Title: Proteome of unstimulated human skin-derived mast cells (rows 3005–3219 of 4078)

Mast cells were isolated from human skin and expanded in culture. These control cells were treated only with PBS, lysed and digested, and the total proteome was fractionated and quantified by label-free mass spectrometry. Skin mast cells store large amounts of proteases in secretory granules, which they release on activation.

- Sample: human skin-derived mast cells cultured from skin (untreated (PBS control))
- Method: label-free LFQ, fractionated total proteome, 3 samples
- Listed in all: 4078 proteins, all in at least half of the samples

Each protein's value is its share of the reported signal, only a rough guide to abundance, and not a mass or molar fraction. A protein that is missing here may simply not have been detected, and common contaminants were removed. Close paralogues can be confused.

- Splicing regulator SDE2 (SDE2) — 9.6 ppm
- WASH complex subunit 3 (WASHC3) — 9.6 ppm
- Replication factor C subunit 1 (RFC1) — 9.6 ppm
- Integrator complex subunit 12 (INTS12) — 9.6 ppm
- Probable phospholipid-transporting ATPase IM (ATP8B4) — 9.6 ppm
- 45 kDa calcium-binding protein (SDF4) — 9.6 ppm
- Platelet-activating factor acetylhydrolase 2, cytoplasmic (PAFAH2) — 9.6 ppm
- Mitochondrial glutamate carrier 1 (SLC25A22) — 9.6 ppm
- Myeloid differentiation primary response protein MyD88 (MYD88) — 9.6 ppm
- Inosine-5'-monophosphate dehydrogenase 1 (IMPDH1) — 9.6 ppm
- Splicing factor, arginine/serine-rich 19 (SCAF1) — 9.6 ppm
- SPRY domain-containing protein 4 (SPRYD4) — 9.5 ppm
- Dysbindin (DTNBP1) — 9.5 ppm
- Diacylglycerol lipase-beta (DAGLB) — 9.5 ppm
- Rho GTPase-activating protein 17 (ARHGAP17) — 9.5 ppm
- (3R)-3-hydroxyacyl-CoA dehydrogenase (HSD17B8) — 9.5 ppm
- Ras and Rab interactor 3 (RIN3) — 9.5 ppm
- Cell division cycle protein 23 homolog (CDC23) — 9.5 ppm
- Mitochondrial pyruvate carrier 1 (MPC1) — 9.5 ppm
- Ribose-phosphate pyrophosphokinase 2 (PRPS2) — 9.5 ppm
- ER membrane protein complex subunit 5 (MMGT1) — 9.5 ppm
- Serine protease HTRA2, mitochondrial (HTRA2) — 9.5 ppm
- Chloride channel CLIC-like protein 1 (CLCC1) — 9.5 ppm
- Protein dpy-30 homolog (DPY30) — 9.5 ppm
- Estradiol 17-beta-dehydrogenase 11 (HSD17B11) — 9.5 ppm
- Transmembrane 9 superfamily member 3 (TM9SF3) — 9.4 ppm
- Histone H2B type 1-L (H2BC13) — 9.4 ppm
- DnaJ homolog subfamily C member 17 (DNAJC17) — 9.4 ppm
- Tyrosine-protein kinase HCK (HCK) — 9.4 ppm
- Large ribosomal subunit protein mL39 (MRPL39) — 9.4 ppm
- Inositol polyphosphate 1-phosphatase (INPP1) — 9.4 ppm
- Caspase recruitment domain-containing protein 9 (CARD9) — 9.3 ppm
- Cell growth-regulating nucleolar protein (LYAR) — 9.3 ppm
- Centrosome-associated protein CEP250 (CEP250) — 9.3 ppm
- Sulfhydryl oxidase 1 (QSOX1) — 9.3 ppm
- Thimet oligopeptidase (THOP1) — 9.3 ppm
- Phosphatidylinositol 5-phosphate 4-kinase type-2 gamma (PIP4K2C) — 9.3 ppm
- Phosphoinositide 3-kinase regulatory subunit 4 (PIK3R4) — 9.3 ppm
- Uroporphyrinogen decarboxylase (UROD) — 9.3 ppm
- Aldehyde dehydrogenase family 3 member B1 (ALDH3B1) — 9.3 ppm
- ATP synthase mitochondrial F1 complex assembly factor 2 (ATPAF2) — 9.3 ppm
- Vacuolar protein sorting-associated protein 51 homolog (VPS51) — 9.3 ppm
- Centrobin (CNTROB) — 9.3 ppm
- Ras-related protein Rab-12 (RAB12) — 9.3 ppm
- Telomerase RNA component interacting RNase (TRIR) — 9.3 ppm
- Autophagy protein 5 (ATG5) — 9.2 ppm
- cAMP-regulated phosphoprotein 19 (ARPP19) — 9.2 ppm
- Leukosialin (SPN) — 9.2 ppm
- Transmembrane protein 33 (TMEM33) — 9.1 ppm
- Large ribosomal subunit protein mL54 (MRPL54) — 9.1 ppm
- Syntaxin-17 (STX17) — 9.1 ppm
- DIS3-like exonuclease 1 (DIS3L) — 9.1 ppm
- DNA-directed RNA polymerases I, II, and III subunit RPABC5 (POLR2L) — 9.1 ppm
- Leucine-rich repeat flightless-interacting protein 2 (LRRFIP2) — 9.1 ppm
- Lipid scramblase CLPTM1L (CLPTM1L) — 9.1 ppm
- Kinetochore protein NDC80 homolog (NDC80) — 9.1 ppm
- ADP-ribosylation factor GTPase-activating protein 3 (ARFGAP3) — 9.1 ppm
- Serine/threonine-protein phosphatase 2B catalytic subunit beta isoform (PPP3CB) — 9 ppm
- Vacuolar protein sorting-associated protein 33B (VPS33B) — 9 ppm
- Elongator complex protein 2 (ELP2) — 9 ppm
- DNA polymerase delta catalytic subunit (POLD1) — 9 ppm
- Lysine-specific demethylase 9 (RSBN1) — 9 ppm
- Ribosome biogenesis protein BRX1 homolog (BRIX1) — 9 ppm
- RB1-inducible coiled-coil protein 1 (RB1CC1) — 9 ppm
- Ras GTPase-activating protein 3 (RASA3) — 8.9 ppm
- Dedicator of cytokinesis protein 7 (DOCK7) — 8.9 ppm
- E3 ubiquitin-protein ligase listerin (LTN1) — 8.9 ppm
- Protein sel-1 homolog 1 (SEL1L) — 8.9 ppm
- Golgi-specific brefeldin A-resistance guanine nucleotide exchange factor 1 (GBF1) — 8.9 ppm
- Integral membrane protein 2B (ITM2B) — 8.9 ppm
- RNA-binding protein 15 (RBM15) — 8.9 ppm
- CGG triplet repeat-binding protein 1 (CGGBP1) — 8.8 ppm
- ATP-dependent RNA helicase DDX55 (DDX55) — 8.8 ppm
- Microtubule cross-linking factor 1 (MTCL1) — 8.8 ppm
- Lysophosphatidylcholine acyltransferase 1 (LPCAT1) — 8.8 ppm
- E3 ubiquitin-protein ligase TRIM32 (TRIM32) — 8.8 ppm
- E3 ubiquitin-protein ligase ZFP91 (ZFP91) — 8.8 ppm
- Myosin phosphatase Rho-interacting protein (MPRIP) — 8.8 ppm
- Sphingosine-1-phosphate phosphatase 1 (SGPP1) — 8.8 ppm
- Tyrosine-protein phosphatase non-receptor type 2 (PTPN2) — 8.8 ppm
- Zinc finger E-box-binding homeobox 2 (ZEB2) — 8.8 ppm
- HLA class I histocompatibility antigen, C alpha chain (HLA-C) — 8.8 ppm
- ATPase family AAA domain-containing protein 2 (ATAD2) — 8.8 ppm
- 3-oxoacyl-[acyl-carrier-protein] reductase (CBR4) — 8.7 ppm
- Translation initiation factor eIF2B subunit delta (EIF2B4) — 8.7 ppm
- Haloacid dehalogenase-like hydrolase domain-containing protein 3 (HDHD3) — 8.7 ppm
- Adaptin ear-binding coat-associated protein 2 (NECAP2) — 8.7 ppm
- U3 small nucleolar RNA-associated protein 14 homolog A (UTP14A) — 8.7 ppm
- Serine/threonine-protein phosphatase 4 regulatory subunit 2 (PPP4R2) — 8.7 ppm
- Nuclear receptor-binding protein (NRBP1) — 8.6 ppm
- Vesicle-associated membrane protein 2 (VAMP2) — 8.6 ppm
- Charged multivesicular body protein 2b (CHMP2B) — 8.6 ppm
- Nischarin (NISCH) — 8.6 ppm
- Osteopetrosis-associated transmembrane protein 1 (OSTM1) — 8.6 ppm
- Caspase recruitment domain-containing protein 19 (CARD19) — 8.6 ppm
- Focadhesin (FOCAD) — 8.6 ppm
- Dynactin subunit 6 (DCTN6) — 8.6 ppm
- Microfibrillar-associated protein 1 (MFAP1) — 8.6 ppm
- Mitochondrial antiviral-signaling protein (MAVS) — 8.6 ppm
- Kinetochore-associated protein DSN1 homolog (DSN1) — 8.6 ppm
- Coilin (COIL) — 8.5 ppm
- Dynein light chain 1, cytoplasmic (DYNLL1) — 8.5 ppm
- Biogenesis of lysosome-related organelles complex 1 subunit 2 (BLOC1S2) — 8.5 ppm
- Cotranscriptional regulator ARB2A (ARB2A) — 8.5 ppm
- TRAF family member-associated NF-kappa-B activator (TANK) — 8.5 ppm
- Uncharacterized protein KIAA0513 (KIAA0513) — 8.5 ppm
- Synaptogyrin-2 (SYNGR2) — 8.5 ppm
- Translocon-associated protein subunit gamma (SSR3) — 8.5 ppm
- Tyrosine-protein phosphatase non-receptor type 9 (PTPN9) — 8.4 ppm
- Iron-sulfur clusters transporter ABCB7, mitochondrial (ABCB7) — 8.4 ppm
- Phosphatidylinositol-3,5-bisphosphate 3-phosphatase MTMR3 (MTMR3) — 8.4 ppm
- Protein FAM98A (FAM98A) — 8.4 ppm
- H/ACA ribonucleoprotein complex subunit 3 (NOP10) — 8.4 ppm
- Signal transducer and activator of transcription 2 (STAT2) — 8.4 ppm
- DNA-directed RNA polymerases I, II, and III subunit RPABC3 (POLR2H) — 8.4 ppm
- Transducin-like enhancer protein 3 (TLE3) — 8.4 ppm
- EARP and GARP complex-interacting protein 1 (EIPR1) — 8.4 ppm
- Serine/threonine-protein kinase 38 (STK38) — 8.3 ppm
- 2-oxoisovalerate dehydrogenase subunit alpha, mitochondrial (BCKDHA) — 8.3 ppm
- TGF-beta receptor type-2 (TGFBR2) — 8.3 ppm
- Zinc finger protein 318 (ZNF318) — 8.3 ppm
- Poly(A) polymerase alpha (PAPOLA) — 8.3 ppm
- HAUS augmin-like complex subunit 5 (HAUS5) — 8.3 ppm
- Vacuolar-sorting protein SNF8 (SNF8) — 8.3 ppm
- Rab effector MyRIP (MYRIP) — 8.3 ppm
- Anamorsin (CIAPIN1) — 8.3 ppm
- Biogenesis of lysosome-related organelles complex 1 subunit 1 (BLOC1S1) — 8.2 ppm
- Talin-2 (TLN2) — 8.2 ppm
- PHD finger protein 10 (PHF10) — 8.2 ppm
- Cysteine-rich protein 1 (CRIP1) — 8.2 ppm
- Nucleoporin NUP188 (NUP188) — 8.2 ppm
- Acyl-coenzyme A synthetase ACSM1, mitochondrial (ACSM1) — 8.2 ppm
- WD repeat-containing protein 75 (WDR75) — 8.2 ppm
- TBC1 domain family member 10A (TBC1D10A) — 8.2 ppm
- Nuclear receptor coactivator 5 (NCOA5) — 8.2 ppm
- Core histone macro-H2A.2 (MACROH2A2) — 8.2 ppm
- HEAT repeat-containing protein 1 (HEATR1) — 8.2 ppm
- UPF0696 protein C11orf68 (C11orf68) — 8.2 ppm
- RAS guanyl-releasing protein 4 (RASGRP4) — 8.2 ppm
- Nucleoside diphosphate kinase 3 (NME3) — 8.2 ppm
- ATP-binding cassette sub-family D member 1 (ABCD1) — 8.1 ppm
- AF4/FMR2 family member 4 (AFF4) — 8.1 ppm
- STAM-binding protein (STAMBP) — 8.1 ppm
- Methionine aminopeptidase 2 (METAP2) — 8.1 ppm
- Biogenesis of lysosome-related organelles complex 1 subunit 5 (BLOC1S5) — 8.1 ppm
- L-2-hydroxyglutarate dehydrogenase, mitochondrial (L2HGDH) — 8 ppm
- All-trans-retinol 13,14-reductase (RETSAT) — 8 ppm
- Transportin-2 (TNPO2) — 8 ppm
- ATP synthase subunit s, mitochondrial (DMAC2L) — 8 ppm
- Methyl-CpG-binding domain protein 2 (MBD2) — 8 ppm
- Dehydrogenase/reductase SDR family member 7B (DHRS7B) — 8 ppm
- OCIA domain-containing protein 1 (OCIAD1) — 8 ppm
- Endoribonuclease LACTB2 (LACTB2) — 8 ppm
- Caveolae-associated protein 1 (CAVIN1) — 8 ppm
- PH and SEC7 domain-containing protein 4 (PSD4) — 8 ppm
- Serine/threonine-protein kinase VRK1 (VRK1) — 8 ppm
- Interferon-induced protein with tetratricopeptide repeats 5 (IFIT5) — 8 ppm
- MMS19 nucleotide excision repair protein homolog (MMS19) — 8 ppm
- Ribosomal RNA processing protein 1 homolog B (RRP1B) — 7.9 ppm
- Rab5 GDP/GTP exchange factor (RABGEF1) — 7.9 ppm
- Leukocyte antigen CD37 (CD37) — 7.9 ppm
- mRNA (2'-O-methyladenosine-N(6)-)-methyltransferase (PCIF1) — 7.9 ppm
- Synaptophysin-like protein 1 (SYPL1) — 7.9 ppm
- N-acetylgalactosamine kinase (GALK2) — 7.9 ppm
- MAX gene-associated protein (MGA) — 7.9 ppm
- Large ribosomal subunit protein uL2m (MRPL2) — 7.8 ppm
- Importin-4 (IPO4) — 7.8 ppm
- Cell division cycle protein 16 homolog (CDC16) — 7.8 ppm
- Immunoglobulin-binding protein 1 (IGBP1) — 7.8 ppm
- Solute carrier family 38 member 10 (SLC38A10) — 7.8 ppm
- Adhesion G protein-coupled receptor E2 (ADGRE2) — 7.8 ppm
- E3 ubiquitin-protein ligase TRIM22 (TRIM22) — 7.8 ppm
- THO complex subunit 3 (THOC3) — 7.8 ppm
- Misshapen-like kinase 1 (MINK1) — 7.7 ppm
- Ras-related protein Rab-24 (RAB24) — 7.7 ppm
- Serum response factor-binding protein 1 (SRFBP1) — 7.7 ppm
- Zinc finger CCHC domain-containing protein 8 (ZCCHC8) — 7.7 ppm
- Serpin H1 (SERPINH1) — 7.7 ppm
- Anoctamin-10 (ANO10) — 7.7 ppm
- Putative RNA-binding protein Luc7-like 1 (LUC7L) — 7.7 ppm
- Protein SCO1 homolog, mitochondrial (SCO1) — 7.6 ppm
- Cytosolic iron-sulfur assembly component 2B (CIAO2B) — 7.6 ppm
- Alpha-globin transcription factor CP2 (TFCP2) — 7.6 ppm
- DNA ligase 3 (LIG3) — 7.5 ppm
- Lys-63-specific deubiquitinase BRCC36 (BRCC3) — 7.5 ppm
- E3 ubiquitin-protein ligase RING2 (RNF2) — 7.5 ppm
- Transcription initiation protein SPT3 homolog (SUPT3H) — 7.5 ppm
- Very long chain fatty acid elongase 1 (ELOVL1) — 7.5 ppm
- Transforming growth factor beta-1 proprotein (TGFB1) — 7.5 ppm
- Protein NEDD1 (NEDD1) — 7.5 ppm
- tRNA (guanine(6)-N(2))-methyltransferase THUMP3 (THUMPD3) — 7.5 ppm
- Mothers against decapentaplegic homolog 3 (SMAD3) — 7.5 ppm
- Isoaspartyl peptidase/L-asparaginase (ASRGL1) — 7.4 ppm
- ATP-binding cassette sub-family F member 3 (ABCF3) — 7.4 ppm
- GPI-anchor transamidase component PIGS (PIGS) — 7.4 ppm
- Ubiquitin carboxyl-terminal hydrolase 32 (USP32) — 7.4 ppm
- U6 snRNA-associated Sm-like protein LSm3 (LSM3) — 7.4 ppm
- YTH domain-containing family protein 2 (YTHDF2) — 7.4 ppm
- Protein transport protein Sec61 subunit gamma (SEC61G) — 7.4 ppm
- ATP-dependent RNA helicase DHX30 (DHX30) — 7.3 ppm
- Mitogen-activated protein kinase 9 (MAPK9/MAPK10) — 7.3 ppm
- Anaphase-promoting complex subunit 1 (ANAPC1) — 7.3 ppm
- Semaphorin-7A (SEMA7A) — 7.3 ppm
- Dual specificity mitogen-activated protein kinase kinase 7 (MAP2K7) — 7.3 ppm
- E1A-binding protein p400 (EP400) — 7.3 ppm
- RNA polymerase II-associated protein 3 (RPAP3) — 7.3 ppm
- N-acetylglucosamine-6-phosphate deacetylase (AMDHD2) — 7.2 ppm
- Heat shock 70 kDa protein 13 (HSPA13) — 7.2 ppm
- 5'(3')-deoxyribonucleotidase, cytosolic type (NT5C) — 7.2 ppm
- Protein FAM3C (FAM3C) — 7.2 ppm
- Ras-responsive element-binding protein 1 (RREB1) — 7.2 ppm
- Arf-GAP domain and FG repeat-containing protein 1 (AGFG1) — 7.2 ppm
- General transcription factor IIE subunit 1 (GTF2E1) — 7.2 ppm
- Integrin beta-3 (ITGB3) — 7.2 ppm
- Importin-11 (IPO11) — 7.2 ppm